**ZNF326 – Zinc finger protein 326, Chlorocebus sabaeus [A0A0D9S6S9]**

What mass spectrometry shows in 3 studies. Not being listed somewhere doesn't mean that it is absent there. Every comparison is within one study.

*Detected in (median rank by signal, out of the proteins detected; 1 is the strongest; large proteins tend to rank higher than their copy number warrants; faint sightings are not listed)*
COS-7 cells	#2000 of 7900 (1 study)
Vero E6 cells (Chlorocebus sabaeus with Severe acute respiratory syndrome coronavirus 2)	#2200 of 5300 (2 studies, 1500 to 2800)
Vero E6 cells	#3000 of 6100 (1 study)